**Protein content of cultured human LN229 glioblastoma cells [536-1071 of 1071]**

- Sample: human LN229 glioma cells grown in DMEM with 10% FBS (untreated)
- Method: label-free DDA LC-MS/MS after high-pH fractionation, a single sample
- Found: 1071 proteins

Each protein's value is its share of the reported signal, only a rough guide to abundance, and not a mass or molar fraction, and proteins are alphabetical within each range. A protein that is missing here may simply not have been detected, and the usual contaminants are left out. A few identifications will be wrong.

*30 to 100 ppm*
gene name	description
ABCD3	ATP-binding cassette sub-family D member 3
ABCE1	ATP-binding cassette sub-family E member 1
ACADVL	Very long-chain specific acyl-CoA dehydrogenase, mitochondrial
ADRM1	Proteasomal ubiquitin receptor ADRM1
AIP	AH receptor-interacting protein
AK1	Adenylate kinase isoenzyme 1
AKR1C2/AKR1C1	Aldo-keto reductase family 1 member C2
ALDH18A1	Delta-1-pyrroline-5-carboxylate synthase
ALYREF	THO complex subunit 4
AP2A1	AP-2 complex subunit alpha-1
AP2A2	AP-2 complex subunit alpha-2
AP3D1	AP-3 complex subunit delta-1
ARL3	ADP-ribosylation factor-like protein 3
ARPC3	Actin-related protein 2/3 complex subunit 3
ARPP19	cAMP-regulated phosphoprotein 19
B2M	Beta-2-microglobulin
BCAP31	B-cell receptor-associated protein 31
CACYBP	Calcyclin-binding protein
CAPN2	Calpain-2 catalytic subunit
CAPZA1	F-actin-capping protein subunit alpha-1
CAPZB	F-actin-capping protein subunit beta
CARS1	Cysteine--tRNA ligase, cytoplasmic
CBR3/CBR1	Carbonyl reductase [NADPH] 3
CCDC50	Coiled-coil domain-containing protein 50
CCDC93	Coiled-coil domain-containing protein 93
CCT3	T-complex protein 1 subunit gamma
CCT4	T-complex protein 1 subunit delta
CD59	CD59 glycoprotein
CDC42BPA	Serine/threonine-protein kinase MRCK alpha
CHD4	Chromodomain-helicase-DNA-binding protein 4
CHMP4A	Charged multivesicular body protein 4a
CKAP5	Cytoskeleton-associated protein 5
CLINT1	Clathrin interactor 1
CLTA	Clathrin light chain A
CMPK1	UMP-CMP kinase
CNN2	Calponin-2
CNP	2',3'-cyclic-nucleotide 3'-phosphodiesterase
COL12A1	Collagen alpha-1(XII) chain
COPE	Coatomer subunit epsilon
COPS2	COP9 signalosome complex subunit 2
COPS5	COP9 signalosome complex subunit 5
CPNE1	Copine-1
CS	Citrate synthase, mitochondrial
CTSA	Lysosomal protective protein
CTTN	Src substrate cortactin
CYCS	Cytochrome c
CYFIP1	Cytoplasmic FMR1-interacting protein 1
DARS1	Aspartate--tRNA ligase, cytoplasmic
DBI	Acyl-CoA-binding protein
DDX21	Nucleolar RNA helicase 2
DDX39B	Spliceosome RNA helicase DDX39B
DECR1	2,4-dienoyl-CoA reductase [(3E)-enoyl-CoA-producing], mitochondrial
DENR	Density-regulated protein
DHX38	Pre-mRNA-splicing factor ATP-dependent RNA helicase PRP16
DIAPH1	Protein diaphanous homolog 1
DKK3	Dickkopf-related protein 3
DST	Dystonin
DTYMK	Thymidylate kinase
DYNC1I2	Cytoplasmic dynein 1 intermediate chain 2
EEF1E1	Eukaryotic translation elongation factor 1 epsilon-1
EFTUD2	116 kDa U5 small nuclear ribonucleoprotein component
EIF2S3B/EIF2S3	Eukaryotic translation initiation factor 2 subunit 3B
EIF3I	Eukaryotic translation initiation factor 3 subunit I
EMC2	ER membrane protein complex subunit 2
EXOC2	Exocyst complex component 2
FARSA	Phenylalanine--tRNA ligase alpha subunit
G3BP2	Ras GTPase-activating protein-binding protein 2
GBF1	Golgi-specific brefeldin A-resistance guanine nucleotide exchange factor 1
GFPT1	Glutamine--fructose-6-phosphate aminotransferase [isomerizing] 1
GIPC1	PDZ domain-containing protein GIPC1
GLRX3	Glutaredoxin-3
GNAS	Guanine nucleotide-binding protein G(s) subunit alpha isoforms short
GNG12	Guanine nucleotide-binding protein G(I)/G(S)/G(O) subunit gamma-12
GOLGA2	Golgin subfamily A member 2
GPD2	Glycerol-3-phosphate dehydrogenase, mitochondrial
GTPBP4	GTP-binding protein 4
HADHB	Trifunctional enzyme subunit beta, mitochondrial
HAUS6	HAUS augmin-like complex subunit 6
HDGF	Hepatoma-derived growth factor
HIBADH	3-hydroxyisobutyrate dehydrogenase, mitochondrial
HMGB2	High mobility group protein B2
HNRNPA3	Heterogeneous nuclear ribonucleoprotein A3
HNRNPAB	Heterogeneous nuclear ribonucleoprotein A/B
HNRNPH3	Heterogeneous nuclear ribonucleoprotein H3
HUWE1	E3 ubiquitin-protein ligase HUWE1
IFI16	Gamma-interferon-inducible protein 16
ILF3	Interleukin enhancer-binding factor 3
ITGAV	Integrin alpha-V
KANK2	KN motif and ankyrin repeat domain-containing protein 2
KIF21A	Kinesin-like protein KIF21A
KIFAP3	Kinesin-associated protein 3
LAMP1	Lysosome-associated membrane glycoprotein 1
LMAN2	Vesicular integral-membrane protein VIP36
LMO7	LIM domain only protein 7
LRRC59	Leucine-rich repeat-containing protein 59
LRRFIP2	Leucine-rich repeat flightless-interacting protein 2
MAP1A	Microtubule-associated protein 1A
MCM5	DNA replication licensing factor MCM5
MCM7	DNA replication licensing factor MCM7
MIA2/CTAGE4/CTAGE6/…	Melanoma inhibitory activity protein 2
MKI67	Proliferation marker protein Ki-67
MLEC	Malectin
MRPL50	Large ribosomal subunit protein mL50
MSH2	DNA mismatch repair protein Msh2
MYDGF	Myeloid-derived growth factor
MYO18A	Unconventional myosin-XVIIIa
NAMPT	Nicotinamide phosphoribosyltransferase
NAP1L4	Nucleosome assembly protein 1-like 4
NCBP1	Nuclear cap-binding protein subunit 1
NEDD4/NEDD4L	E3 ubiquitin-protein ligase NEDD4
NOP58	Nucleolar protein 58
NRBP1	Nuclear receptor-binding protein
NRDC	Nardilysin
NUMA1	Nuclear mitotic apparatus protein 1
OGDH	2-oxoglutarate dehydrogenase complex component E1
OVCA2	Esterase OVCA2
OXSR1	Serine/threonine-protein kinase OSR1
PC	Pyruvate carboxylase, mitochondrial
PDCD6IP	Programmed cell death 6-interacting protein
PDLIM5	PDZ and LIM domain protein 5
PEG10	Retrotransposon-derived protein PEG10
PES1	Pescadillo homolog
PHB1	Prohibitin 1
PHB2	Prohibitin-2
PHPT1	14 kDa phosphohistidine phosphatase
PITPNB	Phosphatidylinositol transfer protein beta isoform
PLP1	Myelin proteolipid protein
PPIH	Peptidyl-prolyl cis-trans isomerase H
PPME1	Protein phosphatase methylesterase 1
PPP1CA	Serine/threonine-protein phosphatase PP1-alpha catalytic subunit
PPP6R3	Serine/threonine-protein phosphatase 6 regulatory subunit 3
PRMT1/PRMT8	Protein arginine N-methyltransferase 1
PRRC2C	Protein PRRC2C
PSIP1	PC4 and SFRS1-interacting protein
PSMA3	Proteasome subunit alpha type-3
PSMB5	Proteasome subunit beta type-5
PSMD1	26S proteasome non-ATPase regulatory subunit 1
PSMD2	26S proteasome non-ATPase regulatory subunit 2
PURB	Transcriptional regulator protein Pur-beta
PXN	Paxillin
PYGL	Glycogen phosphorylase, liver form
RAB14	Ras-related protein Rab-14
RAC1/RAC3/RAC2	Ras-related C3 botulinum toxin substrate 1
RAI14	Ankycorbin
RANBP1	Ran-specific GTPase-activating protein
RANBP3	Ran-binding protein 3
RANBP6	Ran-binding protein 6
RBM25	RNA-binding protein 25
RBM28	RNA-binding protein 28
RBM8A	RNA-binding protein 8A
RBMX/RBMXL1/RBMXL2	RNA-binding motif protein, X chromosome
RCN2	Reticulocalbin-2
RECQL	ATP-dependent DNA helicase Q1
RMDN3	Regulator of microtubule dynamics protein 3
RNF213	E3 ubiquitin-protein ligase RNF213
RPL13A/RPL13AP3	Large ribosomal subunit protein uL13
RPL19	Large ribosomal subunit protein eL19
RPL4	Large ribosomal subunit protein uL4
RPL9	Large ribosomal subunit protein uL6
RPS17	Small ribosomal subunit protein eS17
RPS27	Small ribosomal subunit protein eS27
RPS5	Small ribosomal subunit protein uS7
RPS8	Small ribosomal subunit protein eS8
RSL1D1	Ribosomal L1 domain-containing protein 1
S100A13	Protein S100-A13
SAFB2/SAFB	Scaffold attachment factor B2
SARNP	SAP domain-containing ribonucleoprotein
SART1	U4/U6.U5 tri-snRNP-associated protein 1
SART3	Spliceosome associated factor 3, U4/U6 recycling protein
SCRN1	Secernin-1
SCYL1	N-terminal kinase-like protein
SEC23B	Protein transport protein Sec23B
SEPTIN11	Septin-11
SEPTIN7	Septin-7
SF3B1	Splicing factor 3B subunit 1
SF3B3	Splicing factor 3B subunit 3
SH3BGRL3	SH3 domain-binding glutamic acid-rich-like protein 3
SH3GL1/SH3GL2	Endophilin-A2
SHMT2	Serine hydroxymethyltransferase, mitochondrial
SLC1A5	Neutral amino acid transporter B(0)
SLC25A1	Tricarboxylate transport protein, mitochondrial
SMARCA4	SWI/SNF-related matrix-associated actin-dependent regulator of chromatin subfamily A member 4
SMARCA5	SWI/SNF-related matrix-associated actin-dependent regulator of chromatin subfamily A member 5
SNRNP200	U5 small nuclear ribonucleoprotein 200 kDa helicase
SNRPD2	Small nuclear ribonucleoprotein Sm D2
SNX1	Sorting nexin-1
SNX5	Sorting nexin-5
SPARC	SPARC
SRGAP2/SRGAP2B/SRGAP2C	SLIT-ROBO Rho GTPase-activating protein 2
SRSF1	Serine/arginine-rich splicing factor 1
SSR4	Translocon-associated protein subunit delta
STT3A	Dolichyl-diphosphooligosaccharide--protein glycosyltransferase subunit STT3A
SUCLG2	Succinate--CoA ligase [GDP-forming] subunit beta, mitochondrial
SUN2	SUN domain-containing protein 2
SYAP1	Synapse-associated protein 1
TBCD	Tubulin-specific chaperone D
TCAF1	TRPM8 channel-associated factor 1
TCEAL3	Transcription elongation factor A protein-like 3
TGM2	Protein-glutamine gamma-glutamyltransferase 2
THBS1	Thrombospondin-1
TMED10	Transmembrane emp24 domain-containing protein 10
TNC	Tenascin
TNKS1BP1	182 kDa tankyrase-1-binding protein
TNS3	Tensin-3
TOMM70	Mitochondrial import receptor subunit TOM70
TOP2B	DNA topoisomerase 2-beta
TPT1	Translationally-controlled tumor protein
TRIM25	E3 ubiquitin/ISG15 ligase TRIM25
TRIM28	Transcription intermediary factor 1-beta
TRMT1L	tRNA (guanine(27)-N(2))-dimethyltransferase
TUBA1A/TUBA3D/TUBA3C/…	Tubulin alpha-1A chain
TUBB6	Tubulin beta-6 chain
TUBG1/TUBG2	Tubulin gamma-1 chain
TWF2	Twinfilin-2
U2AF2	Splicing factor U2AF 65 kDa subunit
UAP1L1	UDP-N-acetylhexosamine pyrophosphorylase-like protein 1
UPP1	Uridine phosphorylase 1
USO1	General vesicular transport factor p115
USP47	Ubiquitin carboxyl-terminal hydrolase 47
VASP	Vasodilator-stimulated phosphoprotein
VDAC2	Non-selective voltage-gated ion channel VDAC2
YIPF3	Protein YIPF3
YTHDF3	YTH domain-containing family protein 3

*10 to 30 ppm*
gene name	description
ACO1	Cytoplasmic aconitate hydratase
ACO2	Aconitate hydratase, mitochondrial
ACOT7	Cytosolic acyl coenzyme A thioester hydrolase
ACSF2	Medium-chain acyl-CoA ligase ACSF2, mitochondrial
ADSL	Adenylosuccinate lyase
AHNAK2	Protein AHNAK2
AIMP2	Aminoacyl tRNA synthase complex-interacting multifunctional protein 2
ANP32A	Acidic leucine-rich nuclear phosphoprotein 32 family member A
AP1G1	AP-1 complex subunit gamma-1
AP1M1	AP-1 complex subunit mu-1
AP2M1	AP-2 complex subunit mu
ARF4	ADP-ribosylation factor 4
ARL1	ADP-ribosylation factor-like protein 1
ARL2	ADP-ribosylation factor-like protein 2
ATIC	Bifunctional purine biosynthesis protein ATIC
ATP13A1	Endoplasmic reticulum transmembrane helix translocase
ATP6V1B2	V-type proton ATPase subunit B, brain isoform
BAG6	Large proline-rich protein BAG6
BANF1	Barrier-to-autointegration factor
BICD2	Protein bicaudal D homolog 2
BLVRA	Biliverdin reductase A
BLVRB	Flavin reductase (NADPH)
BOLA2	BolA-like protein 2
BOP1	Ribosome biogenesis protein BOP1
C1QBP	Complement component 1 Q subcomponent-binding protein, mitochondrial
CAD	Multifunctional protein CAD
CAMK2A/CAMK2D/CAMK2B	Calcium/calmodulin-dependent protein kinase type II subunit alpha
CAPN1	Calpain-1 catalytic subunit
CD109	CD109 antigen
CD74	HLA class II histocompatibility antigen gamma chain
CDC73	Parafibromin
CDK5	Cyclin-dependent kinase 5
CEP131	Centrosomal protein of 131 kDa
CHCHD3	MICOS complex subunit MIC19
CLIC4	Chloride intracellular channel protein 4
CNOT1	CCR4-NOT transcription complex subunit 1
COLGALT1	Procollagen galactosyltransferase 1
COPA	Coatomer subunit alpha
CORO1B	Coronin-1B
CPNE3/CPNE9/CPNE4/…	Copine-3
CPPED1	Serine/threonine-protein phosphatase CPPED1
CPT1A	Carnitine O-palmitoyltransferase 1, liver isoform
CRYZ	Quinone oxidoreductase
CSDE1	Cold shock domain-containing protein E1
CSPG4	Chondroitin sulfate proteoglycan 4
DCTN2	Dynactin subunit 2
DDB2	DNA damage-binding protein 2
DLAT	Dihydrolipoyllysine-residue acetyltransferase component of pyruvate dehydrogenase complex, mitochondrial
DLST	Dihydrolipoyllysine-residue succinyltransferase component of 2-oxoglutarate dehydrogenase complex, mitochondrial
DNAJC17	DnaJ homolog subfamily C member 17
DNAJC8	DnaJ homolog subfamily C member 8
EEA1	Early endosome antigen 1
EFHD2	EF-hand domain-containing protein D2
EIF2S2	Eukaryotic translation initiation factor 2 subunit 2
EIF3B	Eukaryotic translation initiation factor 3 subunit B
EIF4G1	Eukaryotic translation initiation factor 4 gamma 1
EIF5B	Eukaryotic translation initiation factor 5B
ENAH	Protein enabled homolog
EPB41L2	Band 4.1-like protein 2
FAM114A1	Protein NOXP20
FARSB	Phenylalanine--tRNA ligase beta subunit
FUS/TAF15	RNA-binding protein FUS
GARS1	Glycine--tRNA ligase
GCLM	Glutamate--cysteine ligase regulatory subunit
GLOD4	Glyoxalase domain-containing protein 4
GNPDA1/GNPDA2	Glucosamine-6-phosphate deaminase 1
GOLGB1	Golgin subfamily B member 1
HLA-A	HLA class I histocompatibility antigen, A alpha chain
HNRNPF	Heterogeneous nuclear ribonucleoprotein F
HNRNPUL1	Heterogeneous nuclear ribonucleoprotein U-like protein 1
HNRNPUL2	Heterogeneous nuclear ribonucleoprotein U-like protein 2
IARS2	Isoleucine--tRNA ligase, mitochondrial
IDH2	Isocitrate dehydrogenase [NADP], mitochondrial
KDM1A	Lysine-specific histone demethylase 1A
LMBRD2	G-protein coupled receptor-associated protein LMBRD2
LMNB2	Lamin-B2
LRP1	Prolow-density lipoprotein receptor-related protein 1
LUC7L2	Putative RNA-binding protein Luc7-like 2
MBP	Myelin basic protein
MDN1	Midasin
METAP2	Methionine aminopeptidase 2
MRPS5	Small ribosomal subunit protein uS5m
MT-CO2	Cytochrome c oxidase subunit 2
MYH14	Myosin-14
MYO1C	Unconventional myosin-Ic
MYO5A	Unconventional myosin-Va
NAA50	N-alpha-acetyltransferase 50
NASP	Nuclear autoantigenic sperm protein
NCAPD2	Condensin complex subunit 1
NCEH1	Neutral cholesterol ester hydrolase 1
NPEPPS	Puromycin-sensitive aminopeptidase
NSUN2	RNA cytosine C(5)-methyltransferase NSUN2
OGT	UDP-N-acetylglucosamine--peptide N-acetylglucosaminyltransferase 110 kDa subunit
OPA1	Dynamin-like GTPase OPA1, mitochondrial
OSBPL11	Oxysterol-binding protein-related protein 11
PAFAH1B1	Platelet-activating factor acetylhydrolase IB subunit beta
PBLD	Phenazine biosynthesis-like domain-containing protein
PBXIP1	Pre-B-cell leukemia transcription factor-interacting protein 1
PCCB	Propionyl-CoA carboxylase beta chain, mitochondrial
PDCL3	Phosducin-like protein 3
PDXDC1	Pyridoxal-dependent decarboxylase domain-containing protein 1
PEBP1	Phosphatidylethanolamine-binding protein 1
PELP1	Proline-, glutamic acid- and leucine-rich protein 1
PGM3	Phosphoacetylglucosamine mutase
PGP	Glycerol-3-phosphate phosphatase
PHAX	Phosphorylated adapter RNA export protein
PHLDB1	Pleckstrin homology-like domain family B member 1
PI4KA	Phosphatidylinositol 4-kinase alpha
PIKFYVE	1-phosphatidylinositol 3-phosphate 5-kinase
PLIN3	Perilipin-3
PPFIA4/PPFIA1/PPFIA2	Liprin-alpha-4
PPP2R2A/PPP2R2B/PPP2R2D	Serine/threonine-protein phosphatase 2A 55 kDa regulatory subunit B alpha isoform
PRDX4	Peroxiredoxin-4
PRMT5	Protein arginine N-methyltransferase 5
PRPS1/PRPS2	Ribose-phosphate pyrophosphokinase 1
PSAT1	Phosphoserine aminotransferase
PSMC1	26S proteasome regulatory subunit 4
PSMD3	26S proteasome non-ATPase regulatory subunit 3
PTMS	Parathymosin
PTPN11	Tyrosine-protein phosphatase non-receptor type 11
QARS1	Glutamine--tRNA ligase
RAB13	Ras-related protein Rab-13
RAB3GAP1	Rab3 GTPase-activating protein catalytic subunit
RABGAP1L	Rab GTPase-activating protein 1-like
RALY	RNA-binding protein Raly
RAP2B/RAP2A	Ras-related protein Rap-2b
RBM4B/RBM4	RNA-binding protein 4B
RO60	RNA-binding protein RO60
RPL11	Large ribosomal subunit protein uL5
RPL12	Large ribosomal subunit protein uL11
RPL23	Large ribosomal subunit protein uL14
RPL7A	Large ribosomal subunit protein eL8
RPLP1	Large ribosomal subunit protein P1
RPS26/RPS26P11	Small ribosomal subunit protein eS26
RPS9	Small ribosomal subunit protein uS4
RRAS2/RRAS	Ras-related protein R-Ras2
RUVBL2	RuvB-like 2
SACS	Sacsin
SF3B5	Splicing factor 3B subunit 5
SLC2A1	Solute carrier family 2, facilitated glucose transporter member 1
SMARCA1	SWI/SNF-related matrix-associated actin-dependent regulator of chromatin subfamily A member 1
SNRNP40	U5 small nuclear ribonucleoprotein 40 kDa protein
SNRPD3	Small nuclear ribonucleoprotein Sm D3
SPAG9	C-Jun-amino-terminal kinase-interacting protein 4
SRP9	Signal recognition particle 9 kDa protein
SRSF2/SRSF8	Serine/arginine-rich splicing factor 2
SRSF7	Serine/arginine-rich splicing factor 7
STAT1	Signal transducer and activator of transcription 1-alpha/beta
STX16	Syntaxin-16
SUGT1	Protein SGT1 homolog
SUMO1/SUMO1P1	Small ubiquitin-related modifier 1
SUPT6H	Transcription elongation factor SPT6
SWAP70	Switch-associated protein 70
TBC1D23	TBC1 domain family member 23
TERF2IP	Telomeric repeat-binding factor 2-interacting protein 1
TIAL1/TIA1	Nucleolysin TIAR
TLN2	Talin-2
TM9SF3	Transmembrane 9 superfamily member 3
TMEM50A	Transmembrane protein 50A
TMX1	Thioredoxin-related transmembrane protein 1
TOP1	DNA topoisomerase 1
TRIP13	Pachytene checkpoint protein 2 homolog
TTC1	Tetratricopeptide repeat protein 1
TWF1	Twinfilin-1
UBA3	NEDD8-activating enzyme E1 catalytic subunit
UBR2	E3 ubiquitin-protein ligase UBR2
UGGT2	UDP-glucose:glycoprotein glucosyltransferase 2
USP14	Ubiquitin carboxyl-terminal hydrolase 14
USP5	Ubiquitin carboxyl-terminal hydrolase 5
VPS26A	Vacuolar protein sorting-associated protein 26A
VPS29	Vacuolar protein sorting-associated protein 29
VPS33A	Vacuolar protein sorting-associated protein 33A
VPS33B	Vacuolar protein sorting-associated protein 33B
ZC3H18	Zinc finger CCCH domain-containing protein 18
ZC3HAV1	Zinc finger CCCH-type antiviral protein 1
ZFR	Zinc finger RNA-binding protein
ZNF207	BUB3-interacting and GLEBS motif-containing protein ZNF207

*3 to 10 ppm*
gene	protein name
AFTPH	Aftiphilin
ANXA11	Annexin A11
ARHGAP1	Rho GTPase-activating protein 1
ARHGEF10	Rho guanine nucleotide exchange factor 10
ARL8A/ARL8B	ADP-ribosylation factor-like protein 8A
ARPC5	Actin-related protein 2/3 complex subunit 5
ATP1B3	Sodium/potassium-transporting ATPase subunit beta-3
BCAP29	B-cell receptor-associated protein 29
BCLAF1	Bcl-2-associated transcription factor 1
CAVIN3	Caveolae-associated protein 3
CCPG1	Cell cycle progression protein 1
CEP250	Centrosome-associated protein CEP250
CHUK	Inhibitor of nuclear factor kappa-B kinase subunit alpha
CIT	Citron Rho-interacting kinase
CNDP2	Cytosolic non-specific dipeptidase
CTSB	Cathepsin B
CYB5B	Cytochrome b5 type B
CYC1	Cytochrome c1, heme protein, mitochondrial
DDX19A/DDX19B	ATP-dependent RNA helicase DDX19A
DEK	Protein DEK
EIF1/EIF1B	Eukaryotic translation initiation factor 1
EIF3E	Eukaryotic translation initiation factor 3 subunit E
ERAP1	Endoplasmic reticulum aminopeptidase 1
ERO1A/ERO1B	ERO1-like protein alpha
EXOC4	Exocyst complex component 4
FAU	Ubiquitin-like FUBI-ribosomal protein eS30 fusion protein
FDPS	Farnesyl pyrophosphate synthase
FKBP9	Peptidyl-prolyl cis-trans isomerase FKBP9
GBA1	Lysosomal acid glucosylceramidase
GBE1	1,4-alpha-glucan-branching enzyme
GEMIN5	Gem-associated protein 5
GLG1	Golgi apparatus protein 1
GNB1	Guanine nucleotide-binding protein G(I)/G(S)/G(T) subunit beta-1
GOT2	Aspartate aminotransferase, mitochondrial
GPS1	COP9 signalosome complex subunit 1
GPX1	Glutathione peroxidase 1
GSTK1	Glutathione S-transferase kappa 1
HEXB	Beta-hexosaminidase subunit beta
HNRNPDL	Heterogeneous nuclear ribonucleoprotein D-like
HNRNPR	Heterogeneous nuclear ribonucleoprotein R
HTT	Huntingtin
IARS1	Isoleucine--tRNA ligase, cytoplasmic
IMPDH2	Inosine-5'-monophosphate dehydrogenase 2
LMAN1	Protein ERGIC-53
LRRC47	Leucine-rich repeat-containing protein 47
MAP2	Microtubule-associated protein 2
NOP2	28S rRNA (cytosine(4447)-C(5))-methyltransferase
NUP50	Nuclear pore complex protein Nup50
NUP98	Nuclear pore complex protein Nup98-Nup96
PARK7	Parkinson disease protein 7
PAWR	PRKC apoptosis WT1 regulator protein
PCCA	Propionyl-CoA carboxylase alpha chain, mitochondrial
PDAP1	28 kDa heat- and acid-stable phosphoprotein
PGRMC2	Membrane-associated progesterone receptor component 2
PRPF6	Pre-mRNA-processing factor 6
PSMD5	26S proteasome non-ATPase regulatory subunit 5
PSMD7	26S proteasome non-ATPase regulatory subunit 7
RAB2A/RAB2B	Ras-related protein Rab-2A
RAD50	DNA repair protein RAD50
RPL38	Large ribosomal subunit protein eL38
RUVBL1	RuvB-like 1
SDC1	Syndecan-1
SDCBP	Syntenin-1
SEC22B	Vesicle-trafficking protein SEC22b
SLC16A3	Monocarboxylate transporter 4
SLC25A13	Electrogenic aspartate/glutamate antiporter SLC25A13, mitochondrial
SNRPA1	U2 small nuclear ribonucleoprotein A'
SNRPB2	U2 small nuclear ribonucleoprotein B''
SNU13	NHP2-like protein 1
SNX3	Sorting nexin-3
SRRM1	Serine/arginine repetitive matrix protein 1
SUN1	SUN domain-containing protein 1
SUPT16H	FACT complex subunit SPT16
TBL1XR1	F-box-like/WD repeat-containing protein TBL1XR1
TMX3	Protein disulfide-isomerase TMX3
TNIK/MAP4K4	TRAF2 and NCK-interacting protein kinase
TRIP11	Thyroid receptor-interacting protein 11
TSN	Translin
TUBA4A	Tubulin alpha-4A chain
UQCRC1	Cytochrome b-c1 complex subunit 1, mitochondrial
UQCRC2	Cytochrome b-c1 complex subunit 2, mitochondrial
UTP15	U3 small nucleolar RNA-associated protein 15 homolog
VCAN	Versican core protein
VDAC3	Non-selective voltage-gated ion channel VDAC3
WARS1	Tryptophan--tRNA ligase, cytoplasmic

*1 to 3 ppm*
gene	protein
ACSL3	Fatty acid CoA ligase Acsl3
ACTR1A/ACTR1B	Alpha-centractin
AIMP1	Aminoacyl tRNA synthase complex-interacting multifunctional protein 1
ALCAM	CD166 antigen
API5	Apoptosis inhibitor 5
BZW1	eIF5-mimic protein 2
C1orf198	Uncharacterized protein C1orf198
CAPRIN1	Caprin-1
CDK1/CDK2/CDK3	Cyclin-dependent kinase 1
COPB2	Coatomer subunit beta'
CTNND1	Catenin delta-1
DDX6	Probable ATP-dependent RNA helicase DDX6
DNAJB1/DNAJB4	DnaJ homolog subfamily B member 1
EIF2AK2	Interferon-induced, double-stranded RNA-activated protein kinase
EIF3D	Eukaryotic translation initiation factor 3 subunit D
FIS1	Mitochondrial fission 1 protein
FLII	Protein flightless-1 homolog
FUBP1	Far upstream element-binding protein 1
GLO1	Lactoylglutathione lyase
GSS	Glutathione synthetase
KPNA2	Importin subunit alpha-1
LARS1	Leucine--tRNA ligase, cytoplasmic
NACA	Nascent polypeptide-associated complex subunit alpha
NTMT1	N-terminal Xaa-Pro-Lys N-methyltransferase 1
NUDCD3	NudC domain-containing protein 3
OAT	Ornithine aminotransferase, mitochondrial
OLA1	Obg-like ATPase 1
OPTN	Optineurin
P3H1	Prolyl 3-hydroxylase 1
PDCD6	Programmed cell death protein 6
PPP1CC	Serine/threonine-protein phosphatase PP1-gamma catalytic subunit
PSMA7/PSMA8	Proteasome subunit alpha type-7
PUF60	Poly(U)-binding-splicing factor PUF60
RAB3A	Ras-related protein Rab-3A
S100B	Protein S100-B
SLC25A4	ADP/ATP translocase 1
SLC7A5	Large neutral amino acids transporter small subunit 1
SRP68	Signal recognition particle subunit SRP68
SUCLA2	Succinate--CoA ligase [ADP-forming] subunit beta, mitochondrial
TIMM44	Mitochondrial import inner membrane translocase subunit TIM44
TOMM22	Mitochondrial import receptor subunit TOM22 homolog
TPR	Nucleoprotein TPR

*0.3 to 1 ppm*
gene	description
DDX1	ATP-dependent RNA helicase DDX1
DMXL1	DmX-like protein 1
DNM1/DNM3/DNM2	Dynamin-1
GOT1	Aspartate aminotransferase, cytoplasmic
OSTF1	Osteoclast-stimulating factor 1
PAFAH1B3	Platelet-activating factor acetylhydrolase IB subunit alpha1
SYNJ2	Synaptojanin-2
VCPIP1	Deubiquitinating protein VCPIP1

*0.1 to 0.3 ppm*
gene	protein name
MYLK	Myosin light chain kinase, smooth muscle